KEI1 (Inositol phosphorylceramide synthase regulatory subunit KEI1) in Saccharomyces cerevisiae [Q06346]

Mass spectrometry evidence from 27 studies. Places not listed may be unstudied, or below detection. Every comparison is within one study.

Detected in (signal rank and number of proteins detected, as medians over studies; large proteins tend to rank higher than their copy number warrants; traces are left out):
- cultured cells	#2200 of 3800 (23 studies, middle half 1800 to 2500)

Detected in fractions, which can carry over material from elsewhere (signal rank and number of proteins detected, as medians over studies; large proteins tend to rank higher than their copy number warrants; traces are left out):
- cultured cells, 24,000 g pellet	#390 of 3400 (1 study)
- cultured cells, 12,000 g pellet	#420 of 3600 (1 study)
- cultured cells, 78,000 g pellet	#640 of 2800 (1 study)
- cultured cells, 6,000 g pellet	#950 of 4000 (1 study)

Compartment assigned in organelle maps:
- Golgi apparatus	yeast cells

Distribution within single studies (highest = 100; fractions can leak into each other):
- fractions of cultured cells: 24,000 g pellet 100, 12,000 g pellet 99, 6,000 g pellet 46, 78,000 g pellet 40, down to cytosol 4

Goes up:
- PAN3 deletion vs wild type [Saccharomyces cerevisiae cells]: 3.2× (n=4)

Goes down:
- rpn4 deletion vs wild type, both untreated [wild-type Saccharomyces cerevisiae cells grown in SCD medium]: 1.6× (n=4)
- 42 °C for 60 min vs 25 °C, Hsf1-depleted Msn2/4-deleted cells [Saccharomyces cerevisiae cells]: 2.7× (n=3)
- 37 °C for 60 min vs 25 °C, Hsf1-depleted Msn2/4-deleted cells [Saccharomyces cerevisiae cells]: 2.4× (n=3)

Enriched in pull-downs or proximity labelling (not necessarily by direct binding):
- DestniID-Odc1 proximity labeling vs empty-vector control [streptavidin pull-downs of desthiobiotin-labeled proteins from Saccharomyces cerevisiae cells]: quantified only in DestniID-Odc1 (n=3)